== Sting (Stimulator of interferon genes protein homolog) in Drosophila melanogaster ==

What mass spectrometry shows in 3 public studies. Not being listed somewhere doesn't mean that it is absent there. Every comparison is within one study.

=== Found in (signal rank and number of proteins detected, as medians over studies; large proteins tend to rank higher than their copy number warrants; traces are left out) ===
- S2R+ cells; no. 2100 of 4200 (1 study)

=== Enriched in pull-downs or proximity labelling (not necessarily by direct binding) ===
- V5-Sting pull-down vs EGFP control, in anti-V5 pull-downs from Drosophila melanogaster S2 cells: 160× (n=6)
- V5-Sting with cGAS pull-down vs EGFP control, in anti-V5 pull-downs from Drosophila melanogaster S2 cells: 150× (n=6)
- dSTING-MiniTurbo pull-down vs EGFP control, in streptavidin pull-downs of biotinylated proteins from Drosophila S2 cells: 3600× (n=6)